## Csnk2b (Casein kinase II subunit beta), Rattus norvegicus [P67874]

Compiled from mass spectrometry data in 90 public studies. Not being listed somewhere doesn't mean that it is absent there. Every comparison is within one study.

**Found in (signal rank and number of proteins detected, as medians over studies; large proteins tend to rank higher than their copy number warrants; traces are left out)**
  cultured neuronal cells: rank 830 of 6300 (1 study)
  thymus: rank 760 of 3800 (1 study)
  medial prefrontal cortex: rank 820 of 4500 (1 study)
  astrocytes: rank 780 of 3700 (1 study)
  testis: rank 750 of 3000 (4 studies, 600 to 1000)
  neocortex: rank 820 of 3300 (1 study)
  hippocampus: rank 950 of 4200 (10 studies, middle half 790 to 1200)
  heart primordium: rank 1300 of 7200 (1 study)
  retina: rank 410 of 690 (1 study)
  RCS cells: rank 940 of 3400 (1 study)
  spleen: rank 840 of 2600 (1 study)
  cortical neurons: rank 950 of 3300 (2 studies, 800 to 1100)
  medial amygdala: rank 1100 of 4500 (1 study)
  bone marrow mesenchymal stromal cells: rank 1500 of 7300 (1 study)
  PC12 cells: rank 1100 of 3600 (3 studies, 770 to 1600)
  lateral septum: rank 1100 of 3800 (1 study)
  primitive heart tube: rank 1600 of 7100 (1 study)
  spinal cord: rank 1400 of 5500 (4 studies, 950 to 2300)
  frontal cortex: rank 1500 of 5800 (2 studies, 1000 to 1900)
  lung: rank 1400 of 5100 (3 studies, 1000 to 1600)
  atrial cardiomyocytes: rank 1300 of 4400 (1 study)
  nucleus accumbens: rank 1500 of 5900 (2 studies, 910 to 2200)
  biotube graft: rank 810 of 1600 (1 study)
  NR8383 cells: rank 1600 of 6000 (1 study)
  brain: rank 1100 of 3000 (8 studies, middle half 970 to 1400)
  ependymal cells: rank 700 of 1100 (1 study)
  primary hepatocytes: rank 990 of 2200 (1 study)
  glomerulus: rank 1700 of 6200 (1 study)
  skeletal muscle: rank 1100 of 2600 (2 studies, 830 to 1400)
  heart ventricle: rank 1000 of 2100 (1 study)
  neurointermediate lobe of pituitary: rank 2000 of 7400 (2 studies, 1900 to 2100)
  cerebral cortex: rank 1500 of 3900 (1 study)
  R28 cells: rank 1500 of 4200 (1 study)
  INS-1 cells: rank 1700 of 5000 (1 study)
  visual cortex: rank 1100 of 1900 (1 study)
  kidney: rank 1600 of 4000 (6 studies, 1100 to 2500)
  heart: rank 1700 of 4300 (8 studies, middle half 1300 to 2200)
  kidney tubules: rank 2000 of 5900 (1 study)
  INS-1E cells: rank 2600 of 10000 (1 study)
  spinal dorsal horn: rank 1100 of 1700 (1 study)
  cardiomyocytes: rank 1600 of 3500 (4 studies, 920 to 2000)
  submandibular gland: rank 1900 of 4700 (1 study)
  ovary: rank 1400 of 2400 (1 study)
  right atrium: rank 2200 of 5700 (1 study)
  prostate: rank 1800 of 3900 (1 study)
  cardiomyocyte-neuron co-culture: rank 1500 of 2500 (1 study)
  left ventricle: rank 2200 of 5400 (1 study)
  left atrium: rank 2200 of 5600 (1 study)
  INS-1 832/13 cells: rank 1700 of 3200 (1 study)
  trigeminal ganglion: rank 2200 of 4800 (1 study)
  liver: rank 1900 of 3500 (10 studies, middle half 1500 to 2100)
  right ventricle: rank 2400 of 5300 (1 study)
  heart left ventricle: rank 1900 of 3300 (4 studies, 1500 to 2100)
  cerebellar white matter: rank 2400 of 4900 (1 study)
  cardiac fibroblasts: rank 1900 of 2800 (1 study)
  cerebellum molecular layer: rank 2600 of 5100 (1 study)

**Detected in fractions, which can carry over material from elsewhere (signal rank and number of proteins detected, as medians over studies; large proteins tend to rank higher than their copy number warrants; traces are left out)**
  spermatids, manchette: rank 190 of 1700 (1 study)
  INS-1E cells, nucleus: rank 910 of 9300 (1 study)
  brain, synaptic vesicles: rank 600 of 3200 (1 study)
  INS-1E cells, membranes: rank 2200 of 9300 (1 study)
  frontal cortex, synaptosomes: rank 2000 of 6700 (1 study)

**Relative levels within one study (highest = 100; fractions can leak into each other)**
  brain 100, testis 80, spleen 39, skeletal muscle 39, down to heart 22
  testis 100, kidney 49, skeletal muscle 42, lung 37
  fractions of INS-1E cells: nucleus 100, membranes 19, whole 16, cytoplasm 14

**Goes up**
  7-day myotubes vs undifferentiated myoblasts — membrane-enriched fraction of rat L6 myoblast cell line differentiated into myotubes — 1.6-fold (n=3)

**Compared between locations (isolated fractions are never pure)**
  synaptic vesicle fraction vs synaptosome fraction — Rattus norvegicus brain — 3-fold lower (n=3)
  brain vs liver — Rattus norvegicus — 2.9-fold higher (n=3)
  defect callus with scaffold vs contralateral bone, diabetic rats, 21 days — femoral bone tissue of rats — 1.4-fold lower (n=4)
  nucleus vs total lysate — Rattus norvegicus INS-1E cells — 5.5-fold higher (n=3)
  liver vs brain — Rattus norvegicus — 4.1-fold lower (n=8, technical repeats)
  skeletal muscle vs heart — Rattus norvegicus — 2-fold higher (n=8, technical repeats)
  testis vs liver, both fresh frozen — Rattus norvegicus — 3.5-fold higher (n=4)
  testis vs kidney — Rattus norvegicus — 2.1-fold higher (n=4)
  testis vs liver — Rattus norvegicus — 2.7-fold higher (n=3)